Proteome of Staphylococcus aureus Newman grown for 24 h on smooth titanium [1-319 of 959]

Staphylococcus aureus strain Newman was inoculated onto polished, smooth titanium alloy discs and incubated statically at 37 °C for 24 h. Cells were then rinsed off the surface and lysed with lysostaphin to extract soluble proteins. This smooth surface serves as the control for titanium dioxide nanopillar surfaces that mimic dragonfly wings.

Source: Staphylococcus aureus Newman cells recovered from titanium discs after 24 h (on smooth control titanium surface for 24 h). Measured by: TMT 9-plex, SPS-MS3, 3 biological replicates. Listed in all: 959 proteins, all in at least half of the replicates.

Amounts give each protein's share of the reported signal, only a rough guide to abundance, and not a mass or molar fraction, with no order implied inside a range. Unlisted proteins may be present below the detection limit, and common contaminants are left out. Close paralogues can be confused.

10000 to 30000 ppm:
Symbol	Accession	Protein
clpC	A0A0H3KAL9	ATP-dependent Clp protease, ATP-binding subunit ClpC
NWMN_1872	A6QIG2	65 kDa membrane protein
pykA	A0A0H3K8Q4	Pyruvate kinase

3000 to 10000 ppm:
Gene	Protein id	Protein name
acs	A0A0H3KH25	Acetyl-CoA synthetase
ahpC	A0A0H3K6Y2	Alkyl hydroperoxide reductase subunit C
ahpF	A0A0H3KAU1	Alkyl hydroperoxide reductase subunit F
aldA	A0A0H3K677	Aldehyde dehydrogenase homolog
carB	A6QGA4	Carbamoyl phosphate synthase large chain
citC	A0A0H3K8Q1	Isocitrate dehydrogenase
clfA	Q53653	Clumping factor A
cspA	A0A0H3KGD3	Major cold-shock protein CspA
dnaK	A6QHC3	Chaperone protein DnaK
eno	A6QF85	Enolase
fbaA	A0A0H3K9T2	Fructose-bisphosphate aldolase
fda	A6QK93	Fructose-bisphosphate aldolase class 1
fhs	A6QHR5	Formate--tetrahydrofolate ligase
fmhB	A0A0H3KEE5	Peptidoglycan pentaglycine interpeptide biosynthesis protein
folD	A6QFS2	Bifunctional protein FolD
ftsZ	A0A0H3KFX1	Cell division protein FtsZ
fumC	A0A0H3K979	Fumarate hydratase class II
fusA	A6QEJ9	Elongation factor G
gapB	A0A0H3K8Z7	Glyceraldehyde-3-phosphate dehydrogenase
gltX	A6QEI0	Glutamate--tRNA ligase
glyQS	A6QHA8	Glycine--tRNA ligase
guaA	A6QE71	GMP synthase [glutamine-hydrolyzing]
hchA	A6QEK3	Protein/nucleic acid deglycase HchA
ileS	A6QG93	Isoleucine--tRNA ligase
infB	A6QGG8	Translation initiation factor IF-2
NWMN_0364	A0A0H3K685	Uncharacterized protein
NWMN_0475	A0A0H3K6E7	Cysteine synthase
NWMN_0512	A0A0H3KB50	Putative pyridoxal phosphate-dependent acyltransferase
NWMN_0677	A0A0H3K7H0	Uncharacterized protein
NWMN_0783	A0A0H3K7N9	CsbD-like superfamily protein
NWMN_0839	A0A0H3K717	Fumarylacetoacetate hydrolase family protein
NWMN_0870	A0A0H3KBV6	Oligoendopeptidase F
NWMN_1263	A0A0H3K8F4	Aconitate hydratase
NWMN_1382	A0A0H3K873	DNA-binding protein HU
NWMN_1631	A0A0H3KH29	Uncharacterized protein
NWMN_1644	A0A0H3KH51	Peptidase M20/M25/M40 family protein
NWMN_1672	A0A0H3K955	Transaldolase
NWMN_2026	A0A0H3K9N0	Aldehyde dehydrogenase
NWMN_2074	A0A0H3KE94	Sublancin immunity protein SunI-like PH domain-containing protein
NWMN_2086	A0A0H3KI52	Alkaline shock protein 23
odhA	A6QGW6	2-oxoglutarate dehydrogenase E1 component
pckA	A6QHX1	Phosphoenolpyruvate carboxykinase (ATP)
pdhC	A0A0H3KC41	Dihydrolipoamide acetyltransferase component of pyruvate dehydrogenase complex
pdhD	A0A0H3K7Z9	Dihydrolipoyl dehydrogenase
pdp	A0A0H3K9S0	Pyrimidine nucleoside phosphorylase
pgk	A6QF82	Phosphoglycerate kinase
phdB	A0A0H3K828	Pyruvate dehydrogenase E1 component, beta subunit
poxB	A0A0H3KIX5	Pyruvate oxidase
prs	A0A0H3K6E1	Ribose-phosphate pyrophosphokinase
rnj	A0A0H3KC36	Ribonuclease J
rocA	A6QK44	1-pyrroline-5-carboxylate dehydrogenase
rocD	A0A0H3K7S2	Ornithine aminotransferase
rpoC	A0A0H3K6G0	DNA-directed RNA polymerase subunit beta'
rpsA	A0A0H3K8N9	30S ribosomal protein S1
rpsC	A6QJ86	Small ribosomal subunit protein uS3
rpsS	A6QJ88	Small ribosomal subunit protein uS19
secA1	A6QF62	Protein translocase subunit SecA 1
spoVG	A6QEF1	Putative septation protein SpoVG
sucC	A6QGE5	Succinate--CoA ligase [ADP-forming] subunit beta
sucD	A0A0H3K896	Succinate--CoA ligase
sufB	A0A0H3KBP4	FeS assembly protein SufB
tig	A6QHK9	Trigger factor
tkt	A0A0H3KCK7	Transketolase
tpiA	A6QF83	Triosephosphate isomerase
tpx	A0A0H3K8R4	Thiol peroxidase
tsf	A6QGF7	Elongation factor Ts
tuf	A6QEK0	Elongation factor Tu

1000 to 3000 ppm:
Gene	Protein id	Name
accD	A6QHN5	Acetyl-coenzyme A carboxylase carboxyl transferase subunit beta
ackA	A6QHP5	Acetate kinase
acpP	A6QGD2	Acyl carrier protein
adh1	A0A0H3KB93	Alcohol dehydrogenase
adk	A0A0H3K9W6	Adenylate kinase
alaS	A6QHF9	Alanine--tRNA ligase
ald	A0A0H3KDA8	Alanine dehydrogenase
argS	A6QER9	Arginine--tRNA ligase
aroA	A6QH15	3-phosphoshikimate 1-carboxyvinyltransferase
asnS	A6QH05	Asparagine--tRNA ligase
aspS	A6QHH2	Aspartate--tRNA ligase
atl	A0A0H3K7X7	Bifunctional autolysin
atpA	A6QIU9	ATP synthase subunit alpha
atpD	A6QIU7	ATP synthase subunit beta
bsaF	A0A0H3K976	Lantibiotic immunity protein F
capD	A0A0H3K774	Polysaccharide biosynthesis protein CapD
capF	A0A0H3KDF0	Capsular polysaccharide synthesis enzyme CapF
capG	A0A0H3K5M7	Capsular polysaccharide synthesis enzyme CapG
ccpA	A0A0H3KDC4	Catabolite control protein A
cdr	A6QFI1	Coenzyme A disulfide reductase
citZ	A0A0H3K8Z0	Citrate synthase
clpB	A0A0H3KFD1	Chaperone protein ClpB
clpX	A6QHK8	ATP-dependent Clp protease ATP-binding subunit ClpX
cmk	A6QH26	Cytidylate kinase
cysS	A6QEI2	Cysteine--tRNA ligase
deoB	A6QDC3	Phosphopentomutase
der	A6QH24	GTPase Der
dfrA	A0A0H3KGF5	Dihydrofolate reductase
dltD	A0A0H3K6Z5	Protein DltD
dnaA	A6QD41	Chromosomal replication initiator protein DnaA
dnaJ	A6QHC2	Chaperone protein DnaJ
dnaN	A0A0H3K645	Beta sliding clamp
ebpS	A6QH29	Elastin-binding protein EbpS
efp	A6QH73	Elongation factor P
era	A6QHB0	GTPase Era
ezrA	A6QHQ1	Septation ring formation regulator EzrA
fabG	A0A0H3KCE2	3-oxoacyl-[acyl-carrier protein] reductase
fadB	A0A0H3KDM9	3-hydroxyacyl-CoA dehydrogenase FadB homolog
ffh	A0A0H3K7R7	Signal recognition particle protein
floA	A6QHB6	Flotillin-like protein FloA
fmt	A6QGB6	Methionyl-tRNA formyltransferase
ftsA	A0A0H3K866	Cell division protein FtsA
ftsH	A0A0H3KEJ6	ATP-dependent zinc metalloprotease FtsH
ftsY	A0A0H3KG31	Signal recognition particle receptor FtsY
gapA	A0A0H3KBK6	Glyceraldehyde-3-phosphate dehydrogenase
gatA	A6QIC8	Glutamyl-tRNA(Gln) amidotransferase subunit A
gatB	A6QIC7	Aspartyl/glutamyl-tRNA(Asn/Gln) amidotransferase subunit B
gatC	A6QIC9	Aspartyl/glutamyl-tRNA(Asn/Gln) amidotransferase subunit C
gcvH	A6QFB6	Glycine cleavage system H protein
gcvPA	A0A0H3KCX3	Probable glycine dehydrogenase (decarboxylating) subunit 1
gcvPB	A6QH79	Probable glycine dehydrogenase (decarboxylating) subunit 2
gcvT	A6QH81	Aminomethyltransferase
glmM	A6QJ02	Phosphoglucosamine mutase
glmS	A0A0H3KE75	Glutamine--fructose-6-phosphate aminotransferase [isomerizing]
glnA	A0A0H3K7V5	Glutamine synthetase
glpD	A0A0H3K8B9	Glycerol-3-phosphate dehydrogenase
glpK	A6QGJ8	Glycerol kinase
glpP	A0A0H3K8F7	Glycerol uptake operon antiterminator regulatory protein
gnd	A0A0H3KGN1	6-phosphogluconate dehydrogenase, decarboxylating
greA	A6QHF1	Transcription elongation factor GreA
groEL	A6QIM7	Chaperonin GroEL
guaB	A0A0H3K695	Inosine-5'-monophosphate dehydrogenase
gudB	A0A0H3KFC4	Glutamate dehydrogenase
gyrB	A0A0H3KD61	DNA gyrase subunit B
hemL1	A6QHK1	Glutamate-1-semialdehyde 2,1-aminomutase 1
hisS	A6QHH3	Histidine--tRNA ligase
hprK	A6QF68	HPr kinase/phosphorylase
hpt	A0A0H3K756	Hypoxanthine phosphoribosyltransferase
hutG	A6QJH5	Formimidoylglutamase
hutI	A6QJH1	Imidazolonepropionase
ilvE	A0A0H3KEL9	Branched-chain-amino-acid aminotransferase
isdA	A6QG31	Iron-regulated surface determinant protein A
katA	A0A0H3K8E6	Catalase
ldh2	A6QK89	L-lactate dehydrogenase 2
ligA	A6QID2	DNA ligase
lysS	A0A0H3KEK1	Lysine--tRNA ligase
maeB	A0A0H3K8Z1	NADP-dependent malic enzyme, malate dehydrogenase
malA	A0A0H3K8Q6	Alpha-amylase
memB	A0A0H3K801	1,4-dihydroxy-2-naphthoyl-CoA synthase
menD	A6QFQ3	2-succinyl-5-enolpyruvyl-6-hydroxy-3-cyclohexene-1-carboxylate synthase
metL	A0A0H3K8E1	Homoserine dehydrogenase
metS	A0A0H3K743	Methionine--tRNA ligase
moeA	A0A0H3K9Z3	Molybdopterin biosynthesis protein MoeA
mqo	A0A0H3KJ25	Probable malate:quinone oxidoreductase
mtlD	A6QJ00	Mannitol-1-phosphate 5-dehydrogenase
murA	A0A0H3K9Q6	UDP-N-acetylglucosamine 1-carboxyvinyltransferase
murZ	A0A0H3KE51	UDP-N-acetylglucosamine 1-carboxyvinyltransferase
mutS2	A6QG46	Endonuclease MutS2
mvaS	A0A0H3KAI2	3-hydroxy-3-methylglutaryl coenzyme A synthase
nadE	A6QIE0	NH(3)-dependent NAD(+) synthetase
nfo	A6QHA0	Probable endonuclease 4
nrdE	A0A0H3KF30	Ribonucleoside-diphosphate reductase
nusA	A0A0H3K8E2	Transcription termination/antitermination protein NusA
NWMN_0047	A0A0H3K5J0	Peptidase M20 dimerisation domain-containing protein
NWMN_0115	A0A0H3K6D1	Uncharacterized protein
NWMN_0155	A0A0H3K6D9	NADH-dependent dehydrogenase
NWMN_0274	A0A0H3KFS4	DUF4393 domain-containing protein
NWMN_0321	A0A0H3K658	Oxidoreductase family protein
NWMN_0346	A0A0H3K675	Acetyl-CoA acetyltransferase
NWMN_0375	A0A0H3K6Y4	Uncharacterized protein
NWMN_0376	A0A0H3KAU7	Uncharacterized protein
NWMN_0377	A0A0H3K6Y7	Uncharacterized protein
NWMN_0533	A0A0H3K770	3-hexulose-6-phosphate synthase
NWMN_0601	A0A0H3KBA6	Uncharacterized protein
NWMN_0619	A0A0H3K6L6	Uncharacterized protein
NWMN_0651	A0A0H3K7G8	Uncharacterized protein
NWMN_0655	A0A0H3K7F4	MarR family regulatory protein
NWMN_0672	A0A0H3K7I4	Aldo/keto reductase family protein
NWMN_0686	A0A0H3KF20	Allophanate hydrolase subunit 2
NWMN_0771	A0A0H3K7N1	OsmC-like protein
NWMN_0775	A0A0H3KF92	Uncharacterized protein
NWMN_0800	A0A0H3K7Q5	Acid sugar phosphatase
NWMN_0826	A0A0H3KBS1	NADH-dependent flavin oxidoreductase
NWMN_0860	A0A0H3K7T7	Uncharacterized protein
NWMN_0885	A6QFM5	Putative phosphoesterase NWMN_0885
NWMN_0897	A0A0H3KFJ2	Lipoate--protein ligase
NWMN_0950	A0A0H3K822	Phosphoenolpyruvate-protein phosphotransferase
NWMN_0974	A0A0H3KC48	Small GTP-binding protein domain:GTP-binding protein TypA
NWMN_1119	A0A0H3K7Q0	Rqc2 homolog RqcH
NWMN_1136	A0A0H3K889	Dak phosphatase
NWMN_1302	A0A0H3K8K6	Conserved virulence factor B
NWMN_1323	A0A0H3K8I5	Uncharacterized protein
NWMN_1324	A0A0H3KGE4	Uncharacterized protein
NWMN_1407	A0A0H3K893	ADP-ribose pyrophosphatase
NWMN_1408	A0A0H3K8Q3	Aldo/keto reductase family protein
NWMN_1466	A6QHA6	Putative pyruvate, phosphate dikinase regulatory protein
NWMN_1526	A0A0H3KGW2	Uncharacterized protein
NWMN_1600	A0A0H3K8R0	Universal stress protein family protein
NWMN_1602	A0A0H3K8Z3	Proline dipeptidase homolog
NWMN_1604	A0A0H3K910	Universal stress protein
NWMN_1616	A0A0H3K8Z8	Aminotransferase, class V
NWMN_1621	A0A0H3K902	Serine protease HtrA-like
NWMN_1630	A0A0H3K927	DAHP synthetase-chorismate mutase
NWMN_1632	A0A0H3K8T4	General stress protein-like protein
NWMN_1634	A0A0H3K908	FtsK/SpoIIIE (DNA translocase stage III) family protein
NWMN_1643	A0A0H3K935	D-alanine aminotransferase
NWMN_1645	A0A0H3K8U0	Uncharacterized protein
NWMN_1678	A0A0H3KH77	Oxidoreductase
NWMN_1726	A0A0H3KDJ0	RNAIII-activating protein TRAP
NWMN_1729	A0A0H3K8Y9	Hit-family protein involved in cell-cycle regulation
NWMN_1730	A0A0H3K972	Uncharacterized protein
NWMN_1735	A0A0H3K8Z9	YhaN AAA domain-containing protein
NWMN_1737	A6QI27	UPF0342 protein NWMN_1737
NWMN_1742	A0A0H3K905	RNA pseudouridylate synthase
NWMN_1746	A0A0H3KHB9	Uncharacterized protein
NWMN_1755	A0A0H3K9A6	Bacterioferritin comigratory protein
NWMN_1759	A6QI49	Nucleoside triphosphate/diphosphate phosphatase
NWMN_1767	A0A0H3K995	ThiJ/PfpI family protein
NWMN_1858	A0A0H3KDU5	Aldehyde dehydrogenase
NWMN_1859	A0A0H3K9H6	Uncharacterized protein
NWMN_1921	A0A0H3KDZ7	Phage cI-like repressor
NWMN_1929	A0A0H3K9H0	Probable succinyl-diaminopimelate desuccinylase
NWMN_2043	A0A0H3KI14	Ferritin/DPS domain-containing protein
NWMN_2048	A0A0H3KI18	Uncharacterized protein
NWMN_2065	A0A0H3KI33	Arginase
NWMN_2088	A0A0H3K9V4	Alkaline shock response membrane anchor protein AmaP
NWMN_2091	A0A0H3KI57	Uncharacterized protein
NWMN_2162	A0A0H3K9Y3	Acriflavin resistance protein
NWMN_2205	A0A0H3KA24	D-isomer specific 2-hydroxyacid dehydrogenase family protein
NWMN_2210	A0A0H3KA29	Formate dehydrogenase homolog
NWMN_2229	A0A0H3KEP6	Oxidoreductase, short chain dehydrogenase/reductase family protein
NWMN_2270	A0A0H3KA57	Uncharacterized protein
NWMN_2272	A0A0H3KA68	Zinc-containing alcohol dehydrogenase superfamily protein
NWMN_2283	A0A0H3KA78	Uncharacterized protein
NWMN_2306	A0A0H3KA96	Zn-binding lipoprotein adcA-like protein
NWMN_2350	A0A0H3KAD5	Carboxylic ester hydrolase
NWMN_2375	A0A0H3KAF8	NAD-dependent epimerase/dehydratase
NWMN_2392	A0A0H3KAI3	YSIRK-type signal peptide-containing protein
NWMN_2421	A0A0H3KAJ9	NAD(P)H-flavin oxidoreductase
NWMN_2479	A0A0H3KJ04	Amidohydrolase family protein
NWMN_2480	A0A0H3KAP9	Hydrolase
NWMN_2506	A0A0H3KAL4	Putative long chain fatty acid-CoA ligase VraA
NWMN_2510	A0A0H3KJ30	Glycine betaine aldehyde dehydrogenase
NWMN_2542	A0A0H3KAU4	ABC-2 type transporter transmembrane domain-containing protein
NWMN_2585	A0A0H3KFF1	Uncharacterized protein
obg	A6QHI6	GTPase Obg
oppD	A0A0H3K7U1	Oligopeptide transport ATP-binding protein
pbpC	A0A0H3KGQ6	Penicillin-binding protein 3
pdxS	A6QEH1	Pyridoxal 5'-phosphate synthase subunit PdxS
pdxT	A6QEH2	Pyridoxal 5'-phosphate synthase subunit PdxT
pepF	A0A0H3KGB8	Oligoendopeptidase F
pflB	A0A0H3K6G9	Formate acetyltransferase
pgm	A0A0H3K7M9	2,3-bisphosphoglycerate-independent phosphoglycerate mutase
phdA	A0A0H3K7D7	Pyruvate dehydrogenase E1 component, alpha subunit
phoH	A0A0H3KCZ9	Phosphate starvation-induced protein, PhoH homolog
plsC	A0A0H3K8S4	1-acyl-sn-glycerol-3-phosphate acyltransferase
pnp	A6QGH3	Polyribonucleotide nucleotidyltransferase
polA	A0A0H3K8Y7	DNA polymerase I
porA	A0A0H3K8F3	Pyruvate flavodoxin ferredoxin oxidoreductase, alpha subunit
ppaC	A0A0H3K9F7	Probable manganese-dependent inorganic pyrophosphatase
ppi	A0A0H3K705	Peptidyl-prolyl cis-trans isomerase
prsA	A6QI23	Foldase protein PrsA
pta	A0A0H3KB72	Phosphate acetyltransferase
purL	A6QFS7	Phosphoribosylformylglycinamidine synthase subunit PurL
pycA	A0A0H3K838	Pyruvate carboxylase
pyrB	A6QGA1	Aspartate carbamoyltransferase catalytic subunit
pyrC	A0A0H3K7P6	Dihydroorotase
pyrD	A0A0H3KAP8	Dihydroorotate dehydrogenase (quinone)
qoxA	A0A0H3K811	Quinol oxidase subunit 2
rluB	A0A0H3K887	Pseudouridine synthase
rnr	A0A0H3KBL1	Ribonuclease R
rplB	A6QJ89	Large ribosomal subunit protein uL2
rplC	A6QJ92	Large ribosomal subunit protein uL3
rplF	A6QJ77	Large ribosomal subunit protein uL6
rplK	A0A0H3K769	50S ribosomal protein L11
rplL	A6QEJ2	Large ribosomal subunit protein bL12
rplQ	A6QJ65	Large ribosomal subunit protein bL17
rpmA	A6QHI7	Large ribosomal subunit protein bL27
rpoA	A6QJ66	DNA-directed RNA polymerase subunit alpha
rpoB	A6QEJ4	DNA-directed RNA polymerase subunit beta
rpsB	A6QGF6	Small ribosomal subunit protein uS2
rpsE	A6QJ75	Small ribosomal subunit protein uS5
rpsI	A6QJ59	Small ribosomal subunit protein uS9
rpsL	A6QEJ7	Small ribosomal subunit protein uS12
rsbU	A0A0H3KE27	Sigma factor sigB regulation protein
rsbW	A6QIR1	Serine-protein kinase RsbW
sarA	A6QES8	Transcriptional regulator SarA
sdhA	A0A0H3K851	Succinate dehydrogenase flavoprotein subunit
sdhB	A0A0H3KFW0	Succinate dehydrogenase iron-sulfur protein
serA	A0A0H3KDB7	D-3-phosphoglycerate dehydrogenase
serS	A6QD48	Serine--tRNA ligase
sigA	A0A0H3KCZ3	RNA polymerase sigma factor SigA
smc	A0A0H3K892	Chromosome partition protein Smc
sodA	A0A0H3K8D3	Superoxide dismutase
spsB	A0A0H3KFC9	Signal peptidase I
srrA	A0A0H3KGL8	DNA-binding response regulator SrrA
sucB	A0A0H3K835	Dihydrolipoyllysine-residue succinyltransferase component of 2-oxoglutarate dehydrogenase complex
tarJ	A0A0H3K5U9	Ribulose-5-phosphate reductase
thiD	A0A0H3K777	Phosphomethylpyrimidine kinase
thrS	A6QHL6	Threonine--tRNA ligase
thyA	A6QGX8	Thymidylate synthase
truB	A6QGH0	tRNA pseudouridine synthase B
trxA	A0A0H3K7L0	Thioredoxin
trxB	A0A0H3K7K6	Thioredoxin reductase
upp	A6QIV6	Uracil phosphoribosyltransferase
uvrB	A0A0H3KBJ6	UvrABC system protein B
walR	A6QD57	Transcriptional regulatory protein WalR
xpt	A6QE68	Xanthine phosphoribosyltransferase
zwf	A0A0H3KGM7	Glucose-6-phosphate 1-dehydrogenase

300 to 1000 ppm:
Gene	Accession	Name
ctpA	A0A0H3K841	Carboxyl-terminal protease
deoD	A0A0H3K9T7	Purine nucleoside phosphorylase DeoD-type
frr	A6QGF9	Ribosome-recycling factor
nusG	P0C1S3	Transcription termination/antitermination protein NusG
NWMN_0811	A0A0H3KFB6	Type II NADH:quinone oxidoreductase
pepS	A0A0H3K9D2	Aminopeptidase PepS
pgi	A6QFH3	Glucose-6-phosphate isomerase
pheT	A0A0H3K7K4	Phenylalanine--tRNA ligase beta subunit
rpsP	A6QGD8	Small ribosomal subunit protein bS16
tarI	A0A0H3KDQ2	Ribitol-5-phosphate cytidylyltransferase

Central carbon metabolism enzymes (pyruvate kinase, aldolase, aconitase, transketolase) and translation factors EF-Tu and EF-Ts rank near the top. The stress proteins Asp23 and the alkyl hydroperoxide reductase AhpC/AhpF are also abundant, as expected for cells after a day of static growth.